== LOC100792647 – Uncharacterized protein, Glycine max ==

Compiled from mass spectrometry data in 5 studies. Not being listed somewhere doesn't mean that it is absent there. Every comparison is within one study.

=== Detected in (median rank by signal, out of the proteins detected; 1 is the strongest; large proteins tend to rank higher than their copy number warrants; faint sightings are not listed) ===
seed	no. 1300 of 3500 (1 study)
root	no. 1700 of 5500 (1 study)
alternative protein food	no. 1900 of 4300 (1 study)
leaf	no. 2600 of 7200 (1 study)
radicle	no. 1900 of 3100 (1 study)